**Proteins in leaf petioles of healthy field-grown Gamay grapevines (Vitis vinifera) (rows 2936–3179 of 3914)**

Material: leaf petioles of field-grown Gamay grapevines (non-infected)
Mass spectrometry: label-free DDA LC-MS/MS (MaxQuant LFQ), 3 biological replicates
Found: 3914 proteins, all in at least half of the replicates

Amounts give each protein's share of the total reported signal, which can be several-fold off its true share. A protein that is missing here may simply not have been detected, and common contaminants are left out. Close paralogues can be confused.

Rank	Gene	Name	Amount (ppm)	Found in
2936	VIT_12s0028g02380	NECAP PHear domain-containing protein	12	3/3
2937	VIT_05s0062g00820	dCTP pyrophosphatase 1	12	3/3
2938	VIT_09s0054g00600	CREG-like beta-barrel domain-containing protein	12	3/3
2939	VIT_05s0102g00770	Protein ENHANCED DISEASE RESISTANCE 2 C-terminal domain-containing protein	12	3/3
2940	VIT_09s0002g04150	Isochorismatase-like domain-containing protein	12	3/3
2941	VIT_04s0159g00040	Glutathione S-transferase 3, mitochondrial	12	3/3
2942	VIT_03s0017g00680	UDP-glucuronate decarboxylase	12	3/3
2943	VITISV_029324	NADP-dependent oxidoreductase domain-containing protein	12	3/3
2944	VIT_06s0009g01130	Molybdopterin biosynthesis protein CNX1	12	3/3
2945	VIT_09s0054g00920	Protein FAM32A-like	12	3/3
2946	VIT_02s0012g02250	BZIP domain-containing protein	12	3/3
2947	VIT_17s0000g00390	Coiled-coil domain-containing protein SCD2	12	3/3
2948	VIT_16s0022g00980	UMP-CMP kinase	12	3/3
2949	VIT_03s0038g04010	Damage-control phosphatase ARMT1-like metal-binding domain-containing protein	12	3/3
2950	VIT_01s0011g05230	C2 domain-containing protein	12	3/3
2951	VITISV_000776	DNA-directed RNA polymerases II, IV and V subunit 6A	12	3/3
2952	VIT_14s0060g00110	glutamate--tRNA ligase	12	3/3
2953	VIT_17s0000g08520	Pantothenate kinase 2	12	3/3
2954	VIT_08s0007g05410	Cystathionine beta-lyase, chloroplastic	12	3/3
2955	VIT_04s0023g01540	Acidic leucine-rich nuclear phosphoprotein 32-related protein	12	2/3
2956	VIT_19s0090g00910	Pyridoxal phosphate homeostasis protein	12	3/3
2957	VIT_15s0048g01780	Peptidyl-prolyl cis-trans isomerase	12	3/3
2958	VITISV_023074	Wall-associated receptor kinase galacturonan-binding domain-containing protein	12	3/3
2959	VIT_18s0001g12880	Jasmonate O-methyltransferase	12	3/3
2960	VIT_19s0014g03130	DUF3700 domain-containing protein	12	3/3
2961	VIT_06s0004g01650	Alpha-L-arabinofuranosidase B arabinose-binding domain-containing protein	12	3/3
2962	VITISV_004108	Large ribosomal subunit protein eL22	12	3/3
2963	VIT_13s0019g00120	DUF674 domain-containing protein	12	3/3
2964	VIT_18s0001g13430	Coatomer subunit alpha	12	3/3
2965	VIT_08s0032g00530	UBA domain-containing protein	12	3/3
2966	VIT_05s0077g01570	Bet v I/Major latex protein domain-containing protein	12	3/3
2967	VIT_06s0004g03540	Mitogen-activated protein kinase	12	3/3
2968	VIT_10s0003g04880	Ferredoxin--NADP reductase	12	3/3
2969	VIT_06s0004g04020	60S ribosomal protein L35	12	3/3
2970	VIT_05s0051g00580	Inosine triphosphate pyrophosphatase	12	3/3
2971	VIT_17s0000g06280	Geranylgeranyl diphosphate reductase, chloroplastic	12	3/3
2972	VIT_05s0020g02840	3-dehydrosphinganine reductase	12	3/3
2973	ycf2-A	Protein Ycf2	12	2/3
2974	VIT_15s0107g00240	Uncharacterized protein	12	3/3
2975	VIT_09s0002g06120	Lipoyl-binding domain-containing protein	12	3/3
2976	VITISV_035626	EKC/KEOPS complex subunit Tprkb	12	2/3
2977	VITISV_002047	Ferredoxin	12	3/3
2978	VIT_08s0032g00290	RRM domain-containing protein	12	3/3
2979	VIT_13s0067g03420	Rab-GAP TBC domain-containing protein	12	3/3
2980	VIT_17s0000g00580	EF-hand domain-containing protein	12	3/3
2981	VIT_07s0005g00010	glutathione transferase	12	3/3
2982	VIT_01s0011g02070	HD/PDEase domain-containing protein	12	3/3
2983	VIT_08s0032g00050	AMP-dependent synthetase/ligase domain-containing protein	12	3/3
2984	VITISV_003252	RRM domain-containing protein	12	3/3
2985	VIT_09s0054g01880	Ubiquitin-like domain-containing protein	12	3/3
2986	VIT_18s0001g04980	Uncharacterized protein	12	2/3
2987	VIT_18s0001g09080	Small VCP/p97-interacting protein	12	3/3
2988	VIT_06s0009g00260	Serine/threonine-protein phosphatase	12	3/3
2989	VITISV_042555	GBF-interacting protein 1 N-terminal domain-containing protein	12	3/3
2990	VIT_12s0057g01240	indole-3-glycerol-phosphate synthase	12	3/3
2991	VIT_06s0004g03640	Enoyl-[acyl-carrier-protein] reductase, mitochondrial	12	3/3
2992	VIT_12s0035g02110	Glutathione transferase	12	3/3
2993	VIT_01s0011g03670	Aspergillus nuclease S1	12	3/3
2994	VIT_11s0016g02700	Peptidase M20 dimerisation domain-containing protein	12	3/3
2995	VIT_03s0088g00380	Tubulin alpha chain	12	3/3
2996	VIT_08s0007g05260	glutamate synthase (ferredoxin)	12	3/3
2997	VIT_10s0003g01710	DC-UbP/UBTD2 N-terminal domain-containing protein	12	3/3
2998	COQ6	Ubiquinone biosynthesis monooxygenase COQ6, mitochondrial	12	3/3
2999	VITISV_026523	Uncharacterized protein	12	3/3
3000	VITISV_018747	AAA+ ATPase domain-containing protein	12	3/3
3001	VIT_00s0187g00360	Phytocyanin domain-containing protein	11	3/3
3002	VIT_00s0313g00080	Kinesin motor domain-containing protein	11	3/3
3003	VIT_02s0012g00910	MHD domain-containing protein	11	3/3
3004	VIT_13s0019g04120	Rhomboid-like protein 19	11	3/3
3005	lar2	NmrA-like domain-containing protein	11	3/3
3006	VIT_05s0020g04210	sulfate adenylyltransferase	11	3/3
3007	VIT_13s0019g02050	Ribulose bisphosphate carboxylase/oxygenase activase, chloroplastic	11	3/3
3008	VIT_01s0026g02250	Haloacid dehalogenase-like hydrolase domain-containing protein 3	11	3/3
3009	VIT_11s0016g00720	Polygalacturonase	11	3/3
3010	VIT_13s0106g00780	AB hydrolase-1 domain-containing protein	11	3/3
3011	VIT_08s0007g06400	C3H1-type domain-containing protein	11	3/3
3012	VIT_03s0063g00850	RRM domain-containing protein	11	3/3
3013	VIT_04s0044g00550	Carbamoyl phosphate synthase small chain, chloroplastic	11	3/3
3014	VIT_01s0010g02670	3-oxoacyl-[acyl-carrier-protein] reductase	11	3/3
3015	VIT_03s0038g04690	NmrA-like domain-containing protein	11	3/3
3016	VIT_13s0019g04540	Putative acetyltransferase NATA1-like	11	3/3
3017	VIT_12s0028g03490	Dihydroorotase, mitochondrial	11	3/3
3018	VITISV_021603	Sugar phosphate transporter domain-containing protein	11	3/3
3019	VIT_11s0037g00110	Trafficking protein particle complex subunit	11	3/3
3020	VIT_11s0016g02090	Serine aminopeptidase S33 domain-containing protein	11	3/3
3021	VIT_05s0020g02310	pyruvate, phosphate dikinase	11	3/3
3022	VIT_05s0062g01000	NADP-dependent oxidoreductase domain-containing protein	11	3/3
3023	VIT_08s0007g04710	Matrin-type domain-containing protein	11	3/3
3024	VIT_18s0001g12130	Glycosyltransferase	11	3/3
3025	VIT_13s0139g00170	Uridine 5'-monophosphate synthase	11	3/3
3026	VIT_14s0068g00310	G3BP-like protein	11	3/3
3027	VIT_06s0004g02040	RRM domain-containing protein	11	3/3
3028	VIT_19s0085g01000	RING-type domain-containing protein	11	3/3
3029	VIT_02s0234g00080	Enoyl-CoA hydratase 2, mitochondrial	11	3/3
3030	VITISV_036507	NB-ARC domain-containing protein	11	3/3
3031	VIT_15s0046g02270	Uncharacterized protein	11	3/3
3032	VIT_02s0012g02530	phosphomevalonate kinase	11	3/3
3033	VIT_08s0105g00230	Homeobox domain-containing protein	11	3/3
3034	VIT_03s0017g00640	Dicarboxylate transporter 2.1, chloroplastic	11	3/3
3035	VIT_14s0068g02110	Sulfite oxidase	11	3/3
3036	VIT_02s0087g00690	AP-4 complex subunit epsilon	11	3/3
3037	VIT_06s0004g06690	Small ribosomal subunit protein bS18c	11	3/3
3038	VIT_18s0001g11630	Allene oxide synthase 1, chloroplastic	11	3/3
3039	VIT_08s0007g08530	Glycosyltransferase STELLO1	11	3/3
3040	VIT_17s0000g01720	Nucleolar protein 56	11	3/3
3041	VIT_03s0063g01340	Fe2OG dioxygenase domain-containing protein	11	3/3
3042	VIT_09s0002g02750	Vacuolar protein sorting-associated protein 32-like 2	11	3/3
3043	VIT_09s0018g01820	mitogen-activated protein kinase kinase	11	3/3
3044	VIT_10s0116g01810	Senescence regulator	11	3/3
3045	VIT_02s0025g00370	2-C-methyl-D-erythritol 2,4-cyclodiphosphate synthase domain-containing protein	11	3/3
3046	VIT_18s0001g03590	histidine--tRNA ligase	11	3/3
3047	VIT_03s0063g00610	Enoyl reductase (ER) domain-containing protein	11	3/3
3048	VIT_14s0060g01540	t-SNARE coiled-coil homology domain-containing protein	11	3/3
3049	VIT_16s0022g02120	Peptidase M48 domain-containing protein	11	3/3
3050	PMT5	Polyol transporter 1	11	3/3
3051	VIT_18s0001g01030	protein-disulfide reductase	11	3/3
3052	VIT_09s0018g01880	RRM domain-containing protein	11	3/3
3053	nad7	NADH dehydrogenase subunit 7	11	3/3
3054	VIT_08s0056g00910	Arf-GAP domain-containing protein	11	3/3
3055	VITISV_019334	Leucine-rich repeat-containing N-terminal plant-type domain-containing protein	11	3/3
3056	VIT_13s0067g00210	Import inner membrane translocase subunit	11	3/3
3057	VIT_18s0001g00180	non-specific serine/threonine protein kinase	11	2/3
3058	ndhK	NAD(P)H-quinone oxidoreductase subunit K, chloroplastic	11	2/3
3059	VIT_03s0038g02200	Peptidyl-prolyl cis-trans isomerase	11	3/3
3060	VIT_06s0004g00070	Expansin	11	2/3
3061	VIT_05s0020g01540	type I protein arginine methyltransferase	11	3/3
3062	VIT_17s0000g02010	Protein kinase domain-containing protein	11	3/3
3063	VIT_01s0127g00160	Cysteine-rich receptor-like protein kinase 2	11	3/3
3064	VIT_17s0000g05990	HVA22-like protein	11	3/3
3065	VIT_12s0028g01820	Aspartate aminotransferase	11	3/3
3066	VIT_08s0058g01150	Uncharacterized protein	11	3/3
3067	VIT_17s0000g08140	non-specific serine/threonine protein kinase	11	3/3
3068	VIT_08s0007g05060	ABC transporter B family member 1	11	3/3
3069	VIT_17s0053g00320	RING-type E3 ubiquitin transferase	11	3/3
3070	VIT_11s0052g00020	Ubiquitin-specific protease family C19-related protein	11	2/3
3071	VIT_00s1274g00010	Protein heat-stress-associated 32	11	3/3
3072	VIT_14s0060g01340	GTP-binding protein SAR1A	11	3/3
3073	VIT_06s0004g04570	Actin	11	3/3
3074	VIT_15s0021g01720	Uncharacterized protein	11	3/3
3075	VIT_05s0077g01560	Bet v I/Major latex protein domain-containing protein	11	3/3
3076	MLO7	MLO-like protein	11	2/3
3077	VIT_19s0014g01520	DJ-1/PfpI domain-containing protein	11	3/3
3078	VIT_14s0108g00150	DUF4005 domain-containing protein	11	3/3
3079	VITISV_013928	Thioredoxin domain-containing protein	10	3/3
3080	VIT_07s0005g00030	glutathione transferase	10	3/3
3081	VIT_08s0040g02360	DUF4005 domain-containing protein	10	3/3
3082	VIT_01s0010g00590	chlorophyll(ide) b reductase	10	3/3
3083	VITISV_034305	AT-hook motif nuclear-localized protein	10	3/3
3084	VIT_07s0151g00750	Rhodanese domain-containing protein	10	2/3
3085	VIT_13s0019g01240	Actin-1	10	3/3
3086	VIT_15s0048g00960	Transducin beta-like protein 2	10	3/3
3087	VIT_15s0046g02370	ATG8-interacting protein 1	10	3/3
3088	VIT_01s0026g01430	DUF569 domain-containing protein	10	2/3
3089	VIT_15s0046g03700	RmlD-like substrate binding domain-containing protein	10	3/3
3090	VIT_01s0011g06290	acid phosphatase	10	3/3
3091	VIT_13s0019g04760	Glycosyltransferase	10	3/3
3092	VIT_08s0058g00530	BRCA1-A complex subunit Abraxas	10	3/3
3093	VITISV_023445	SHSP domain-containing protein	10	3/3
3094	VITISV_038292	Protein DETOXIFICATION	10	3/3
3095	VIT_06s0004g05030	AAA+ ATPase domain-containing protein	10	3/3
3096	VITISV_017853	Histone-binding protein RBBP4-like N-terminal domain-containing protein	10	3/3
3097	VIT_19s0090g01030	aspartate carbamoyltransferase	10	3/3
3098	VIT_14s0068g00160	Rapid ALkalinization Factor	10	3/3
3099	VIT_00s0187g00380	Phosphatidate cytidylyltransferase	10	3/3
3100	VIT_19s0014g03350	Peptidyl-prolyl cis-trans isomerase CYP38-like PsbQ-like domain-containing protein	10	3/3
3101	VIT_18s0001g03300	Aminotransferase class I/classII large domain-containing protein	10	3/3
3102	VIT_05s0124g00410	UBX domain-containing protein	10	3/3
3103	VIT_11s0052g00410	Enoyl reductase (ER) domain-containing protein	10	3/3
3104	VITISV_000871	Acyl-coenzyme A oxidase	10	3/3
3105	VIT_08s0007g07070	RNA helicase	10	3/3
3106	VIT_18s0001g01270	Methyltransferase PMT26	10	2/3
3107	VIT_05s0051g00410	Hydroxyethylthiazole kinase	10	3/3
3108	VIT_19s0014g03190	Fiber protein Fb34	10	3/3
3109	VIT_15s0046g01470	Cyanobacterial aminoacyl-tRNA synthetase CAAD domain-containing protein	10	3/3
3110	VIT_09s0002g05200	D-glycerate 3-kinase, chloroplastic	10	3/3
3111	CHS	Chalcone synthase	10	3/3
3112	rps8	Small ribosomal subunit protein uS8c	10	3/3
3113	VIT_12s0057g01080	Nitrile-specifier protein 5	10	3/3
3114	VIT_06s0004g03940	NOT2/NOT3/NOT5 C-terminal domain-containing protein	10	3/3
3115	VIT_05s0020g00880	5'-nucleotidase domain-containing protein 4	10	3/3
3116	VIT_07s0005g04900	Protein LOW PSII ACCUMULATION 1, chloroplastic	10	3/3
3117	VIT_12s0035g00620	BZIP domain-containing protein	10	3/3
3118	VIT_02s0012g02160	Glycerol-3-phosphate acyltransferase, chloroplastic	10	3/3
3119	VIT_06s0004g05900	phosphopyruvate hydratase	10	3/3
3120	16G21_10	Uncharacterized protein	10	3/3
3121	VIT_13s0067g02560	GATA-type transcription activator N-terminal domain-containing protein	10	3/3
3122	VITISV_011678	MAPK kinase substrate protein	10	3/3
3123	VIT_18s0001g08630	DUF3054 domain-containing protein	10	3/3
3124	VIT_18s0001g12540	Maf-like protein	10	3/3
3125	VIT_06s0004g02120	Dicarboxylate transporter 1, chloroplastic	10	3/3
3126	VIT_00s0226g00170	Uncharacterized protein	10	3/3
3127	VITISV_029502	proline--tRNA ligase	10	3/3
3128	VIT_08s0032g01150	t-SNARE coiled-coil homology domain-containing protein	10	3/3
3129	VIT_17s0000g09770	Vignain	9.9	3/3
3130	VIT_13s0064g00750	endo-polygalacturonase	9.9	3/3
3131	VIT_16s0050g02420	TH1 domain-containing protein	9.9	3/3
3132	VITISV_044129	Aldehyde dehydrogenase	9.9	2/3
3133	VITISV_026274	Beta-glucuronosyltransferase GlcAT14B	9.9	3/3
3134	VIT_05s0049g01930	RRM domain-containing protein	9.9	3/3
3135	VIT_19s0027g00500	Obg-like ATPase 1	9.9	3/3
3136	VIT_01s0026g00750	AD domain-containing protein	9.9	3/3
3137	VIT_13s0156g00640	non-specific serine/threonine protein kinase	9.9	2/3
3138	VIT_01s0011g03790	J domain-containing protein	9.9	3/3
3139	PLDdelta	Phospholipase D	9.9	3/3
3140	VIT_06s0061g01300	Arogenate dehydratase	9.9	3/3
3141	VIT_11s0052g00320	Calcium-transporting ATPase	9.9	3/3
3142	VIT_16s0039g01410	Methyltransferase type 11 domain-containing protein	9.9	3/3
3143	VIT_04s0044g01620	RING-type domain-containing protein	9.8	3/3
3144	VIT_11s0016g00700	RRM domain-containing protein	9.8	3/3
3145	VITISV_039485	DNA/pantothenate metabolism flavoprotein C-terminal domain-containing protein	9.8	3/3
3146	VIT_18s0001g12270	Uncharacterized protein	9.8	3/3
3147	VIT_07s0031g02750	CBS domain-containing protein CBSCBSPB3	9.8	3/3
3148	VITISV_030551	NADP-dependent oxidoreductase domain-containing protein	9.8	3/3
3149	VIT_14s0066g02250	Protein kinase domain-containing protein	9.8	3/3
3150	VIT_07s0104g00200	Uncharacterized protein	9.8	3/3
3151	VIT_04s0008g01190	NAD-dependent epimerase/dehydratase domain-containing protein	9.8	3/3
3152	VIT_15s0107g00310	EF-hand domain-containing protein	9.8	3/3
3153	VIT_03s0038g04080	Glutamate--tRNA ligase, chloroplastic/mitochondrial	9.8	3/3
3154	VIT_15s0021g01690	Uncharacterized protein	9.7	3/3
3155	VIT_02s0025g00100	Beta-adaptin-like protein	9.7	2/3
3156	VITISV_032639	non-specific serine/threonine protein kinase	9.7	3/3
3157	VIT_03s0180g00140	Sialate O-acetylesterase domain-containing protein	9.7	3/3
3158	VIT_11s0016g02280	Glycine cleavage system P protein	9.7	3/3
3159	VIT_02s0012g01420	RRM domain-containing protein	9.7	3/3
3160	VIT_11s0052g01660	DUF676 domain-containing protein	9.6	3/3
3161	VIT_06s0004g04460	Membrane insertase YidC/Oxa/ALB C-terminal domain-containing protein	9.6	3/3
3162	VIT_19s0027g00780	NADH dehydrogenase [ubiquinone] flavoprotein 1, mitochondrial	9.6	3/3
3163	VITISV_001623	Sialyltransferase-like protein 2	9.6	3/3
3164	VIT_05s0020g02200	Inosine/uridine-preferring nucleoside hydrolase domain-containing protein	9.6	2/3
3165	VIT_01s0011g00640	Putative leucine-rich repeat receptor-like protein kinase	9.6	3/3
3166	VIT_14s0060g02220	F-actin-capping protein subunit alpha	9.6	3/3
3167	VITISV_006764	J domain-containing protein	9.6	3/3
3168	VIT_14s0006g01880	ATP-dependent Clp protease proteolytic subunit	9.5	3/3
3169	VIT_03s0180g00020	Phosphatidylinositol 3,4,5-trisphosphate 3-phosphatase and protein-tyrosine-phosphatase PTEN2A	9.5	3/3
3170	VIT_00s2478g00020	Ribosomal protein L7/L12 C-terminal domain-containing protein	9.5	3/3
3171	VIT_18s0072g01110	Gibberellin-regulated protein 9	9.5	3/3
3172	VIT_13s0019g00180	DUF674 domain-containing protein	9.5	3/3
3173	VITISV_018158	THO complex subunit 7A	9.5	3/3
3174	xt1	Beta-1,2-xylosyltransferase	9.5	3/3
3175	VIT_17s0119g00350	3,4-dihydroxy-2-butanone kinase	9.5	3/3
3176	VITISV_006537	DUF7148 domain-containing protein	9.5	3/3
3177	VIT_13s0019g02360	Delta-1-pyrroline-5-carboxylate synthase	9.4	3/3
3178	VIT_08s0007g03240	Carbonic anhydrase	9.4	3/3
3179	VIT_03s0091g00450	PRISE-like Rossmann-fold domain-containing protein	9.4	3/3